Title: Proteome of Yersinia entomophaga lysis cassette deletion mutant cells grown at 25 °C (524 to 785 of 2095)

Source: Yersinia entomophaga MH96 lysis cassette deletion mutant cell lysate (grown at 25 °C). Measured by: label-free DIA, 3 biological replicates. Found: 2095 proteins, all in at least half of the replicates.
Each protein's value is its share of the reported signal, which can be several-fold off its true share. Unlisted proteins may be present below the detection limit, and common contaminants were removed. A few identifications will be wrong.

PL78_19055: 0.023%; PL78_08675: 0.023%; PL78_09485: 0.023%; parC: 0.023%; PL78_16680: 0.023%; secF: 0.023%; PL78_04510: 0.023%; PL78_00420: 0.023%; trpS: 0.023%; PL78_09805: 0.023%; glpT: 0.023%; PL78_14175: 0.023%; PL78_10875: 0.023%; nfuA: 0.023%; ilvD: 0.023%; speE: 0.022%; rne: 0.022%; pyrC: 0.022%; nqrB: 0.022%; PL78_00635: 0.022%.
tyrS: 0.022%; PL78_05885: 0.022%; PL78_04685: 0.022%; PL78_18920: 0.022%; PL78_01275: 0.022%; PL78_12225: 0.022%; PL78_18260: 0.022%; sthA: 0.022%; pdxJ: 0.022%; cysQ: 0.022%; folD: 0.022%; PL78_00655: 0.022%; prmB: 0.022%; nqrF: 0.022%; PL78_12250: 0.022%; lolA: 0.022%; PL78_02315: 0.021%; trhO: 0.021%; PL78_00810: 0.021%; PL78_10800: 0.021%.
PL78_01890: 0.021%; asnB: 0.021%; PL78_03150: 0.021%; PL78_18125: 0.021%; carB: 0.021%; PL78_18710: 0.021%; gshA: 0.021%; PL78_10310: 0.021%; PL78_18720: 0.021%; PL78_09465: 0.021%; PL78_00415: 0.021%; PL78_05265: 0.021%; arnC: 0.021%; PL78_04495: 0.021%; prfB: 0.021%; ppc: 0.021%; atpF: 0.021%; PL78_17485: 0.02%; PL78_05970: 0.02%; PL78_06005: 0.02%.
PL78_16965: 0.02%; PL78_05870: 0.02%; hemL: 0.02%; PL78_07935: 0.02%; PL78_12040: 0.02%; srmB: 0.02%; sufC: 0.02%; nuoH: 0.02%; hscA: 0.02%; glyQ: 0.02%; PL78_10425: 0.02%; PL78_15920: 0.02%; ilvH: 0.02%; cpdA: 0.02%; deoA: 0.02%; PL78_13435: 0.02%; PL78_03185: 0.02%; PL78_16590: 0.02%; PL78_05820: 0.019%; PL78_09930: 0.019%.
pyrB: 0.019%; damX: 0.019%; gshB: 0.019%; PL78_18705: 0.019%; rnc: 0.019%; era: 0.019%; menB: 0.019%; nuoB: 0.019%; PL78_17895: 0.019%; PL78_10315: 0.019%; rhlB: 0.019%; PL78_14855: 0.019%; nuoA: 0.019%; PL78_01020: 0.019%; ffh: 0.019%; surE: 0.019%; PL78_09115: 0.019%; PL78_14180: 0.019%; PL78_05200: 0.019%; carA: 0.019%.
astD: 0.019%; PL78_08045: 0.018%; PL78_05680: 0.018%; PL78_04675: 0.018%; PL78_02500: 0.018%; prfA: 0.018%; rcsF: 0.018%; PL78_15080: 0.018%; argG: 0.018%; mogA: 0.018%; lolB: 0.018%; tas: 0.018%; secY: 0.018%; glk: 0.018%; nagA: 0.018%; PL78_03875: 0.018%; seqA: 0.018%; ftsI: 0.018%; mukB: 0.018%; PL78_15260: 0.018%.
lpxD: 0.018%; PL78_02215: 0.018%; PL78_10525: 0.017%; proC: 0.017%; PL78_12245: 0.017%; dapB: 0.017%; PL78_08195: 0.017%; ubiJ: 0.017%; atpB: 0.017%; PL78_16995: 0.017%; PL78_17745: 0.017%; PL78_05345: 0.017%; PL78_12410: 0.017%; deaD: 0.017%; PL78_05580: 0.017%; fhs: 0.017%; PL78_05065: 0.017%; panB: 0.017%; PL78_12945: 0.017%; PL78_18685: 0.017%.
PL78_11540: 0.017%; hemE: 0.017%; PL78_15970: 0.016%; PL78_00425: 0.016%; PL78_14860: 0.016%; PL78_15495: 0.016%; PL78_07380: 0.016%; PL78_09095: 0.016%; PL78_04655: 0.016%; thrB: 0.016%; PL78_01100: 0.016%; tldD: 0.016%; proA: 0.016%; PL78_01295: 0.016%; mrcB: 0.016%; PL78_13400: 0.016%; nhaR: 0.016%; cmk: 0.016%; PL78_01390: 0.016%; folA: 0.016%.
PL78_08335: 0.016%; PL78_11960: 0.016%; PL78_01865: 0.016%; rsfS: 0.016%; PL78_16190: 0.015%; PL78_06615: 0.015%; PL78_19070: 0.015%; PL78_05545: 0.015%; rnb: 0.015%; PL78_12535: 0.015%; PL78_18075: 0.015%; PL78_04965: 0.015%; PL78_16560: 0.015%; PL78_05640: 0.015%; PL78_04725: 0.015%; wecC: 0.015%; rph: 0.015%; PL78_14145: 0.015%; nuoI: 0.015%; PL78_03085: 0.015%.
fadE: 0.015%; PL78_15540: 0.015%; PL78_13925: 0.015%; zipA: 0.015%; PL78_17025: 0.015%; PL78_11085: 0.015%; ligA: 0.015%; PL78_09370: 0.015%; rapA: 0.015%; PL78_18210: 0.015%; PL78_03350: 0.015%; PL78_09830: 0.015%; PL78_06625: 0.015%; PL78_05490: 0.015%; PL78_13635: 0.014%; PL78_18090: 0.014%; PL78_04345: 0.014%; PL78_09005: 0.014%; PL78_09935: 0.014%; nrdR: 0.014%.
PL78_10865: 0.014%; PL78_02790: 0.014%; ygfZ: 0.014%; PL78_09890: 0.014%; PL78_15825: 0.014%; nfo: 0.014%; dadA: 0.014%; PL78_00680: 0.014%; PL78_12005: 0.014%; PL78_02650: 0.014%; PL78_02330: 0.014%; murF: 0.014%; engB: 0.014%; PL78_01775: 0.014%; rlmJ: 0.014%; aroA: 0.014%; add: 0.014%; fcl: 0.014%; PL78_15715: 0.014%; mtlD: 0.014%.
PL78_01205: 0.014%; prfC: 0.014%; PL78_02080: 0.014%; pntB: 0.014%; PL78_10480: 0.014%; PL78_08790: 0.014%; mtnN: 0.014%; gpmB: 0.014%; PL78_18185: 0.014%; rsgA: 0.014%; PL78_08355: 0.014%; PL78_04870: 0.014%; PL78_14170: 0.014%; PL78_01855: 0.014%; PL78_04365: 0.014%; PL78_05075: 0.014%; dcyD: 0.014%; rimM: 0.014%; polA: 0.013%; PL78_14955: 0.013%.
PL78_11385: 0.013%; lptA: 0.013%; mutS: 0.013%; PL78_18900: 0.013%; PL78_02800: 0.013%; PL78_10655: 0.013%; cpxP: 0.013%; tgt: 0.013%; ftsY: 0.013%; relA: 0.013%; ddl: 0.013%; mqo: 0.013%; PL78_00900: 0.013%; proX: 0.013%; rsmC: 0.013%; rdgC: 0.013%; glgC: 0.013%; rrmJ: 0.013%; PL78_11080: 0.013%; PL78_04970: 0.013%.
leuA: 0.013%; fadJ: 0.013%.